Title: Macaca mulatta MYADM Myeloid-associated differentiation marker [G7NN51]

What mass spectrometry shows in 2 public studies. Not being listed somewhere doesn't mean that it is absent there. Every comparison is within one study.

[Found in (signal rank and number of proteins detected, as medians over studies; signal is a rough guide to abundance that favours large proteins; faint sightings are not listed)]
• carotid artery  no. 260 of 4500 (1 study)
• aortic arch  no. 300 of 4800 (1 study)
• femoral artery  no. 290 of 3500 (1 study)
• uterus  no. 370 of 4800 (1 study)
• ileocecum  no. 440 of 5300 (1 study)
• lung  no. 490 of 6200 (1 study)
• cecum  no. 520 of 6500 (1 study)
• femoral vein  no. 370 of 3300 (1 study)
• stomach  no. 540 of 6600 (1 study)
• thyroid gland  no. 480 of 5000 (1 study)
• skin of back  no. 730 of 5300 (1 study)
• hippocampus  no. 930 of 5800 (1 study)
• ovary  no. 850 of 4400 (1 study)
• superior temporal gyrus  no. 1000 of 6000 (1 study)
• spleen  no. 1100 of 6400 (1 study)
• hypothalamus  no. 1200 of 6100 (1 study)
• supramarginal gyrus  no. 1200 of 6200 (1 study)
• frontal pole  no. 1300 of 6000 (1 study)
• duodenum  no. 1300 of 5900 (1 study)
• thymus  no. 1500 of 6800 (1 study)
• kidney  no. 1400 of 5900 (1 study)
• heart  no. 1200 of 3300 (1 study)
• pituitary gland  no. 1800 of 7200 (1 study)
• adrenal gland  no. 1900 of 7100 (1 study)
• facial skin  no. 1400 of 3400 (1 study)
• pancreas  no. 1800 of 5300 (1 study)
• seminal plasma  no. 1100 of 1600 (1 study)
• fallopian tube  no. 2800 of 6400 (1 study)
• liver  no. 2800 of 4900 (1 study)